# Ubiquitin like with PHD and ring finger domains 1 (UHRF1) in Chlorocebus sabaeus [A0A0D9RDG4]

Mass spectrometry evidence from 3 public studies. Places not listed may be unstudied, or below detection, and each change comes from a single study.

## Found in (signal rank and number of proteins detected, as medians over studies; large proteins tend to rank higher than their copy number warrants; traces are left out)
COS-7 cells — #970 of 7900 (1 study)
Vero E6 cells — #2000 of 5100 (2 studies, 1200 to 2800)
Vero E6 cells (Chlorocebus sabaeus with Severe acute respiratory syndrome coronavirus 2) — #2400 of 5200 (2 studies, 810 to 3900)

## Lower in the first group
Vero E6 African green monkey kidney cells; SARS-CoV-2 infection (24 h) vs mock: 1.7× (n=3)